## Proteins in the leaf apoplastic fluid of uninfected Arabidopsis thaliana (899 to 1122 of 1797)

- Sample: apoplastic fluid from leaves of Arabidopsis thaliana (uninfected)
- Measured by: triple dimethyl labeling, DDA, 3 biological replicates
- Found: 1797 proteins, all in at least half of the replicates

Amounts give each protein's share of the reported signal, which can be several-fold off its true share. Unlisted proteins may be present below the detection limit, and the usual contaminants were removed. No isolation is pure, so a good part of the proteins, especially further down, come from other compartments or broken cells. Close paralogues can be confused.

| Gene | Name | Abundance (ppm) | Detected in | Usual location |
| --- | --- | --- | --- | --- |
| RPL3A | Large ribosomal subunit protein uL3c | 41 | 3/3 | plastid and chloroplast |
| TFCA | Tubulin-folding cofactor A | 41 | 3/3 |  |
| GLU2 | Ferredoxin-dependent glutamate synthase 2, chloroplastic | 41 | 3/3 | plastid and chloroplast |
| RPL21E/RPL21A | Large ribosomal subunit protein eL21x/eL21w | 41 | 3/3 |  |
| MBD10 | Methyl-CpG-binding domain-containing protein 10 | 41 | 3/3 | nucleus |
| SBT3.5 | Subtilisin-like protease SBT3.5 | 41 | 3/3 | secreted and cell wall |
| CPA | N-carbamoylputrescine amidase | 41 | 3/3 |  |
| T22I11.11 | Secondary thiamine-phosphate synthase enzyme | 41 | 3/3 |  |
| BAM2 | Beta-amylase 2, chloroplastic | 40 | 3/3 | plastid and chloroplast |
| OSCA3.1 | Hyperosmolality-gated Ca2+ permeable channel 3.1 | 40 | 3/3 | membrane |
| RPS3C | Small ribosomal subunit protein uS3x | 40 | 3/3 |  |
| DAPB1 | 4-hydroxy-tetrahydrodipicolinate reductase 1, chloroplastic | 40 | 3/3 | plastid and chloroplast |
| PER59 | Peroxidase 59 | 40 | 3/3 | secreted |
| At3g19010 | 2-oxoglutarate (2OG) and Fe(II)-dependent oxygenase superfamily protein | 40 | 3/3 |  |
| IPP1 | Isopentenyl-diphosphate Delta-isomerase I, chloroplastic | 40 | 3/3 | plastid and chloroplast |
| PSRP2 | Small ribosomal subunit protein cS22 | 40 | 3/3 | plastid and chloroplast |
| SOQ1 | Protein SUPPRESSOR OF QUENCHING 1, chloroplastic | 39 | 3/3 | plastid and chloroplast |
| GRF8 | 14-3-3-like protein G-BOX factor 14 kappa | 39 | 3/3 | nucleus and cytoplasm |
| GSH1 | Glutamate--cysteine ligase, chloroplastic | 39 | 3/3 | plastid and chloroplast |
| COBL5 | COBRA-like protein 5 | 39 | 3/3 |  |
| At1g17030 | Uncharacterized protein At1g17030/F20D23_27 | 39 | 3/3 |  |
| At1g70570 | Anthranilate phosphoribosyltransferase | 39 | 3/3 |  |
| At3g53180 | Nodulin/glutamine synthase-like protein | 39 | 3/3 |  |
| PLAT2 | PLAT domain-containing protein 2 | 39 | 2/3 | endoplasmic reticulum |
| RPL4 | Large ribosomal subunit protein uL4c | 39 | 3/3 | plastid and chloroplast |
| At1g29040 | 50S ribosomal protein L34 | 38 | 3/3 |  |
| ADH2 | Alcohol dehydrogenase class-3 | 38 | 3/3 | cytoplasm |
| CHI-B | Basic endochitinase B | 38 | 3/3 | vacuole |
| At5g14590 | Isocitrate dehydrogenase [NADP], chloroplastic/mitochondrial | 38 | 3/3 | plastid and chloroplast |
| SBT2.2 | Subtilisin-like protease SBT2.2 | 38 | 3/3 | secreted |
| At4g18930 | Cyclic phosphodiesterase | 38 | 3/3 | cytoplasm |
| KAB1 | Probable voltage-gated potassium channel subunit beta | 38 | 3/3 |  |
| PPD4 | PsbP domain-containing protein 4, chloroplastic | 38 | 3/3 | plastid and chloroplast |
| RABG3F/RABG3E | Ras-related protein RABG3f | 37 | 3/3 | endosome membrane and vacuole |
| HSBP | Heat shock factor-binding protein | 37 | 3/3 | nucleus and cytoplasm |
| F18E5.200 | AT4g21580/F18E5_200 | 37 | 3/3 |  |
| CPN10 | 10 kDa chaperonin, mitochondrial | 37 | 3/3 | mitochondrion |
| At5g19240 | Uncharacterized GPI-anchored protein At5g19240 | 37 | 3/3 | cell membrane |
| CYP19-1 | Peptidyl-prolyl cis-trans isomerase CYP19-1 | 37 | 3/3 | cytoplasm |
| ENODL15 | Early nodulin-like protein 15 | 37 | 3/3 | cell membrane |
| At5g41970 | Metal-dependent protein hydrolase | 36 | 3/3 |  |
| petA | Cytochrome f | 36 | 3/3 | plastid and chloroplast |
| At2g19780 | Leucine-rich repeat (LRR) family protein | 36 | 3/3 |  |
| XCP1 | Cysteine protease XCP1 | 36 | 3/3 | vacuole and cell membrane |
| ENODL1 | Early nodulin-like protein 1 | 36 | 3/3 | cell membrane |
| T26J12.3 | At1g23205 | 36 | 3/3 |  |
| AILP1 | Aluminum induced protein with YGL and LRDR motifs | 36 | 3/3 |  |
| At4g19880 | Glutathione S-transferase family protein | 36 | 3/3 |  |
| UXS3/UXS5/UXS6 | UDP-glucuronic acid decarboxylase 3 | 36 | 3/3 | cytoplasm |
| PBP1 | PYK10-binding protein 1 | 36 | 3/3 | cytoplasm |
| AKR2A | Ankyrin repeat domain-containing protein 2A | 35 | 3/3 | cytoplasm and nucleus |
| F7H2.16 | Chlorophyll a-b binding protein, chloroplastic | 35 | 3/3 |  |
| F17A17.6 | thiohydroximate-O-sulfate sulfate/sulfur-lyase (nitrile-forming) | 35 | 3/3 |  |
| At3g23760 | Transferring glycosyl group transferase | 35 | 3/3 |  |
| ATS1 | Glycerol-3-phosphate acyltransferase, chloroplastic | 35 | 3/3 | plastid and chloroplast |
| At1g28580 | GDSL esterase/lipase At1g28580 | 35 | 3/3 | secreted |
| PSAF | Photosystem I reaction center subunit III, chloroplastic | 35 | 3/3 | plastid and chloroplast |
| CXE5 | Probable carboxylesterase 5 | 35 | 3/3 |  |
| CAC2 | Biotin carboxylase, chloroplastic | 35 | 3/3 | plastid and chloroplast |
| HSP70-15/HSP70-14 | Heat shock 70 kDa protein 15 | 35 | 3/3 | cytoplasm and nucleus |
| RBP45A | Polyadenylate-binding protein RBP45A | 35 | 3/3 | nucleus |
| Lhb1B1 | Chlorophyll a-b binding protein, chloroplastic | 35 | 3/3 |  |
| GGH3 | Probable gamma-glutamyl hydrolase 3 | 34 | 3/3 | vacuole and secreted |
| SDH | Sorbitol dehydrogenase | 34 | 3/3 | mitochondrion and cell membrane |
| FKBP16-4 | Peptidyl-prolyl cis-trans isomerase FKBP16-4, chloroplastic | 34 | 3/3 | plastid and chloroplast |
| CPN60B2 | Chaperonin 60 subunit beta 2, chloroplastic | 34 | 3/3 | plastid and chloroplast |
| CGS1 | Cystathionine gamma-synthase 1, chloroplastic | 34 | 3/3 | plastid and chloroplast |
| At3g18050 | GPI-anchored protein | 34 | 3/3 |  |
| CYTC-2 | Cytochrome c-2 | 34 | 3/3 | mitochondrion |
| MNS3 | Mannosyl-oligosaccharide 1,2-alpha-mannosidase MNS3 | 34 | 3/3 | Golgi |
| NHL3 | NDR1/HIN1-like protein 3 | 33 | 3/3 | cell membrane |
| At1g21350 | Thioredoxin superfamily protein | 33 | 3/3 |  |
| ATPC1 | ATP synthase gamma chain 1, chloroplastic | 33 | 3/3 | plastid and chloroplast |
| MAP1B | Methionine aminopeptidase 1B, chloroplastic | 33 | 3/3 | plastid and chloroplast |
| RPS15A | Small ribosomal subunit protein uS19u | 33 | 3/3 | cytoplasm |
| At4g01700 | At4g01700 | 33 | 3/3 |  |
| At2g25950 | PITH domain protein (DUF1000) | 33 | 3/3 |  |
| PRF3/PRF5 | Profilin-3 | 33 | 3/3 | cytoplasm and cytoskeleton |
| GDI1 | Rho GDP-dissociation inhibitor 1 | 33 | 3/3 | cytoplasm |
| RPS11A | Small ribosomal subunit protein uS17z | 33 | 3/3 | cytoplasm |
| GDPD5 | Glycerophosphodiester phosphodiesterase GDPD5 | 33 | 3/3 | secreted and cell wall |
| F13I12.50 | Beta-glucosidase | 33 | 3/3 |  |
| ABCG36 | ABC transporter G family member 36 | 32 | 3/3 | cell membrane and Golgi |
| RPL8A | Large ribosomal subunit protein uL2z | 32 | 3/3 | cytoplasm |
| At5g56590 | Glucan endo-1,3-beta-glucosidase 13 | 32 | 3/3 | secreted and cell wall |
| COR15B | Protein COLD-REGULATED 15B, chloroplastic | 32 | 2/3 | plastid and chloroplast |
| NANA | Aspartic proteinase NANA, chloroplast | 32 | 3/3 | plastid and chloroplast |
| PRS4 | Ribose-phosphate pyrophosphokinase 4 | 32 | 3/3 |  |
| FAP3 | Fatty-acid-binding protein 3, chloroplastic | 32 | 3/3 | plastid and chloroplast |
| RPS24A | Small ribosomal subunit protein eS24z | 32 | 3/3 |  |
| LTA2 | Dihydrolipoyllysine-residue acetyltransferase component 4 of pyruvate dehydrogenase complex, chloroplastic | 32 | 3/3 | plastid and chloroplast |
| RPL13AA | Large ribosomal subunit protein uL13z | 32 | 2/3 |  |
| At5g64250 | 2-nitropropane dioxygenase-like protein | 32 | 3/3 |  |
| AAE7 | Acetate/butyrate--CoA ligase AAE7, peroxisomal | 31 | 3/3 | peroxisome |
| F13E7.32 | Eukaryotic aspartyl protease family protein | 31 | 3/3 |  |
| FER4 | Ferritin-4, chloroplastic | 31 | 3/3 | plastid and chloroplast |
| BCAT5 | Branched-chain-amino-acid aminotransferase 5, chloroplastic | 31 | 3/3 | plastid and chloroplast |
| DJ1D | Protein DJ-1 homolog D | 31 | 3/3 |  |
| RABH1B | Ras-related protein RABH1b | 31 | 3/3 | Golgi and cytoplasm |
| WCRKC1 | Thioredoxin-like 3-1, chloroplastic | 31 | 3/3 | plastid and chloroplast |
| DXR | 1-deoxy-D-xylulose 5-phosphate reductoisomerase, chloroplastic | 31 | 3/3 | plastid and chloroplast |
| SUS1 | Sucrose synthase 1 | 31 | 3/3 |  |
| VHA-a3/VHA-a2 | V-type proton ATPase subunit a3 | 31 | 3/3 | vacuole |
| ACCT2 | Acetyl-CoA acetyltransferase 2 | 31 | 3/3 | cytoplasm and peroxisome |
| SCPL31 | Serine carboxypeptidase-like 31 | 30 | 3/3 | secreted |
| ADK2 | Adenosine kinase 2 | 30 | 2/3 | cytoplasm |
| NMT2 | Phosphoethanolamine N-methyltransferase 2 | 30 | 3/3 | cytoplasm |
| BGLU8 | Beta-glucosidase 8 | 30 | 3/3 |  |
| RNS1 | Ribonuclease 1 | 30 | 3/3 |  |
| RD21B | Probable cysteine protease RD21B | 30 | 3/3 |  |
| VHA-F | V-type proton ATPase subunit F | 30 | 3/3 | vacuole |
| MDH2 | Malate dehydrogenase 2, cytoplasmic | 30 | 3/3 | cytoplasm |
| At2g29340 | Tropinone reductase homolog At2g29340 | 29 | 3/3 |  |
| T19K24.17 | Molybdenum cofactor sulfurase family protein | 29 | 3/3 |  |
| At1g21440 | At1g21440 | 29 | 3/3 |  |
| TRE1 | Trehalase | 29 | 3/3 | cell membrane and cytoplasm |
| T7B11.13 | TolB protein-like protein | 29 | 3/3 |  |
| RPL10A/RPL10B | Large ribosomal subunit protein uL16z | 29 | 2/3 | cytoplasm and nucleus |
| GLN1-1 | Glutamine synthetase cytosolic isozyme 1-1 | 29 | 3/3 | cytoplasm |
| RPL11 | Large ribosomal subunit protein uL11c | 29 | 3/3 | plastid and chloroplast |
| RPS19C | Small ribosomal subunit protein eS19x | 29 | 3/3 |  |
| THRRS | Threonine--tRNA ligase, mitochondrial 1 | 29 | 3/3 | mitochondrion and cytoplasm |
| FKBP62 | Peptidyl-prolyl cis-trans isomerase FKBP62 | 28 | 3/3 | cytoplasm and nucleus |
| UGT74D1 | UDP-glycosyltransferase 74D1 | 28 | 3/3 |  |
| At5g42720 | Glucan endo-1,3-beta-D-glucosidase | 28 | 3/3 |  |
| PRP19A | Pre-mRNA-processing factor 19 homolog 1 | 28 | 3/3 | nucleus |
| NLP2 | Deaminated glutathione amidase, chloroplastic/cytosolic | 28 | 3/3 | plastid and chloroplast |
| ASN2 | Asparagine synthetase [glutamine-hydrolyzing] 2 | 28 | 3/3 |  |
| RPL19A/RPL19C | Large ribosomal subunit protein eL19x | 28 | 3/3 |  |
| RPS18A | Small ribosomal subunit protein uS13z/uS13y/uS13x | 28 | 3/3 | cytoplasm |
| At1g25570 | Di-glucose binding protein with Leucine-rich repeat domain-containing protein | 27 | 3/3 |  |
| At3g26460 | Major latex protein-like | 27 | 3/3 |  |
| ELF5A-2 | Eukaryotic translation initiation factor 5A-2 | 27 | 3/3 | cytoplasm and nucleus |
| MRH10.13 | HAD superfamily, subfamily IIIB acid phosphatase | 27 | 3/3 |  |
| SRF6 | Protein STRUBBELIG-RECEPTOR FAMILY 6 | 27 | 3/3 | membrane |
| GRF5 | 14-3-3-like protein GF14 upsilon | 27 | 3/3 | cytoplasm and nucleus |
| At1g73230 | Nascent polypeptide-associated complex subunit beta | 27 | 3/3 |  |
| GSH2 | Glutathione synthetase, chloroplastic | 27 | 3/3 | plastid and chloroplast |
| AKR4C8 | Aldo-keto reductase family 4 member C8 | 27 | 3/3 |  |
| At4g22670 | FAM10 family protein At4g22670 | 26 | 3/3 |  |
| RGP1 | UDP-arabinopyranose mutase 1 | 26 | 3/3 | cytoplasm and cytosol |
| FOX5 | Berberine bridge enzyme-like 7 | 26 | 3/3 | secreted and cell wall |
| PER32 | Peroxidase 32 | 26 | 3/3 | secreted and vacuole |
| LYM1 | LysM domain-containing GPI-anchored protein 1 | 26 | 3/3 | cell membrane and secreted |
| OVA7 | Serine--tRNA ligase, chloroplastic/mitochondrial | 26 | 3/3 | plastid and chloroplast |
| PYD3 | Beta-ureidopropionase | 26 | 3/3 | cytoplasm |
| BGLU16 | Beta-glucosidase 16 | 26 | 3/3 |  |
| GRXC4 | Glutaredoxin-C4 | 26 | 3/3 | cytoplasm |
| At4g29490 | Metallopeptidase M24 family protein | 26 | 3/3 |  |
| SS1 | Starch synthase 1, chloroplastic/amyloplastic | 26 | 2/3 | plastid and chloroplast |
| RPL36C | Large ribosomal subunit protein eL36x | 26 | 3/3 |  |
| TS1 | Threonine synthase 1, chloroplastic | 25 | 3/3 | plastid and chloroplast |
| At5g27470 | Serine--tRNA ligase, cytoplasmic | 25 | 3/3 | cytoplasm and cytosol |
| LEA26 | At2g44060 | 25 | 3/3 |  |
| TMK4 | Receptor-like kinase TMK4 | 25 | 3/3 | membrane |
| FQR1/At4g27270 | NAD(P)H dehydrogenase (quinone) FQR1 | 25 | 3/3 | cell membrane |
| RPS15AA/RPS15AC | Small ribosomal subunit protein uS8z/uS8w | 25 | 3/3 | cytoplasm |
| At5g43960 | Nuclear transport factor 2 (NTF2) family protein with RNA binding (RRM-RBD-RNP motifs) domain-containing protein | 25 | 3/3 |  |
| At5g44380 | Berberine bridge enzyme-like 24 | 25 | 3/3 | secreted and cell wall |
| RABC1/RABC2A | Ras-related protein RABC1 | 25 | 3/3 | cell membrane |
| PATL3 | Patellin-3 | 25 | 3/3 | membrane and cytoplasm |
| ASP1 | Aspartate aminotransferase, mitochondrial | 25 | 3/3 | mitochondrion |
| At1g09390 | GDSL esterase/lipase At1g09390 | 25 | 3/3 | secreted |
| RPL17A | Large ribosomal subunit protein uL22z | 25 | 3/3 |  |
| At1g36280 | Adenylosuccinate lyase | 25 | 3/3 |  |
| BAM5 | Beta-amylase 5 | 24 | 3/3 | cytoplasm |
| TED4 | AT3g18280/MIE15_7 | 24 | 3/3 |  |
| RPL23AB/RPL23AA | Large ribosomal subunit protein uL23y | 24 | 3/3 |  |
| NUDT14 | Nudix hydrolase 14, chloroplastic | 24 | 3/3 | plastid and chloroplast |
| UMK3 | UMP-CMP kinase 3 | 24 | 3/3 | cytoplasm and nucleus |
| VHA-B2 | V-type proton ATPase subunit B2 | 24 | 3/3 | vacuole |
| FER1 | Ferritin-1, chloroplastic | 24 | 3/3 | plastid and chloroplast |
| RPS17C/RPS17B/RPS17D/… | Small ribosomal subunit protein eS17x | 24 | 3/3 |  |
| TSN2 | Ribonuclease TUDOR 2 | 24 | 3/3 | cytoplasm and perinuclear region |
| At3g12915 | Ribosomal protein S5/Elongation factor G/III/V family protein | 24 | 3/3 |  |
| PIP1.4 | Probable aquaporin PIP1-4 | 24 | 3/3 | cell membrane |
| NAP1;2 | Nucleosome assembly protein 1;2 | 24 | 3/3 | nucleus and cytoplasm |
| At2g17340 | Damage-control phosphatase At2g17340 | 24 | 3/3 |  |
| CHI1 | Chalcone--flavanone isomerase 1 | 24 | 3/3 |  |
| NRP1 | NAP1-related protein 1 | 23 | 3/3 | cytoplasm and nucleus |
| CPN10-2 | 10 kDa chaperonin 2, chloroplastic | 23 | 2/3 | plastid and chloroplast |
| HSP70-17 | Heat shock 70 kDa protein 17 | 23 | 3/3 | endoplasmic reticulum |
| At1g60710/At1g60730 | Probable aldo-keto reductase 4 | 23 | 3/3 |  |
| F22O6_120 | At3g52500 | 23 | 3/3 |  |
| At1g07700 | Thioredoxin-like 4, chloroplastic | 23 | 3/3 | plastid and chloroplast |
| CRT3 | Calreticulin-3 | 23 | 3/3 | endoplasmic reticulum |
| At1g30700 | Berberine bridge enzyme-like 8 | 23 | 3/3 | secreted and cell wall |
| VAMP721/VAMP722 | Vesicle-associated membrane protein 721 | 23 | 3/3 | cell membrane and early endosome membrane |
| PMDH1 | Malate dehydrogenase 1, peroxisomal | 23 | 3/3 | peroxisome |
| At5g55180 | Glucan endo-1,3-beta-D-glucosidase | 23 | 3/3 |  |
| AXS2 | UDP-D-apiose/UDP-D-xylose synthase 2 | 23 | 3/3 | cytoplasm |
| F24K9.7 | Eukaryotic translation initiation factor 3 subunit G | 23 | 3/3 |  |
| At5g52970 | Thylakoid lumenal 15.0 kDa protein 2, chloroplastic | 23 | 3/3 | plastid and chloroplast |
| psbA | Photosystem II protein D1 | 23 | 3/3 | plastid and chloroplast |
| PAB8 | Polyadenylate-binding protein 8 | 23 | 3/3 | cytoplasm and nucleus |
| OEP6 | At3g63160 | 23 | 3/3 |  |
| MAP1A | Methionine aminopeptidase 1A | 23 | 3/3 | cytoplasm |
| At4g29360 | Glucan endo-1,3-beta-glucosidase 12 | 22 | 3/3 | secreted and cell wall |
| THFS | Formate--tetrahydrofolate ligase | 22 | 2/3 |  |
| PIFI | Protein POST-ILLUMINATION CHLOROPHYLL FLUORESCENCE INCREASE, chloroplastic | 22 | 3/3 | plastid and chloroplast |
| At2g43580 | Endochitinase At2g43580 | 22 | 3/3 |  |
| SQD1 | UDP-sulfoquinovose synthase, chloroplastic | 22 | 3/3 | plastid and chloroplast |
| PPD3 | PsbP domain-containing protein 3, chloroplastic | 22 | 3/3 | plastid and chloroplast |
| At4g14930 | 5-nucleotidase | 22 | 3/3 |  |
| AHB2 | Anaerobic nitrite reductase AHB2 | 22 | 3/3 | cytoplasm and nucleus |
| At4g38810 | Calcium-binding EF-hand family protein | 22 | 3/3 |  |
| UGT75B1 | UDP-glycosyltransferase 75B1 | 22 | 3/3 | cytoplasm and perinuclear region |
| At3g47520 | Malate dehydrogenase, chloroplastic | 22 | 3/3 | plastid and chloroplast |
| At1g78860 | EP1-like glycoprotein 4 | 22 | 3/3 | secreted and cell wall |
| F1P2.140 | Alpha/beta-Hydrolases superfamily protein | 22 | 3/3 |  |
| T16L4.100 | S-adenosyl-L-methionine-dependent methyltransferases superfamily protein | 22 | 3/3 |  |
| PIP2-6 | Probable aquaporin PIP2-6 | 21 | 3/3 | cell membrane |
| ACLB-2 | ATP-citrate synthase beta chain protein 2 | 21 | 3/3 | cytoplasm and cytosol |
| At2g30200 | [Acyl-carrier-protein] S-malonyltransferase | 21 | 3/3 |  |
| PIP2-7 | Aquaporin PIP2-7 | 21 | 3/3 | cell membrane |
| PIP1-1 | Aquaporin PIP1-1 | 21 | 3/3 | cell membrane |
| CKX4 | Cytokinin dehydrogenase 4 | 21 | 3/3 | secreted and extracellular space |
| At1g07040 | 2-oxoadipate dioxygenase/decarboxylase, chloroplastic | 21 | 3/3 | plastid and chloroplast |
| HPR2 | Glyoxylate/hydroxypyruvate reductase A HPR2 | 21 | 3/3 | cytoplasm |
| PDX13 | Pyridoxal 5'-phosphate synthase subunit PDX1.3 | 21 | 3/3 | cytoplasm and cell membrane |
| At1g27020 | Plant/protein | 21 | 3/3 |  |
| DPE2 | 4-alpha-glucanotransferase DPE2 | 21 | 3/3 | cytoplasm and cytosol |
| psbD | Photosystem II D2 protein | 21 | 3/3 | plastid and chloroplast |
| T1E3_70 | Aspartyl aminopeptidase | 21 | 3/3 |  |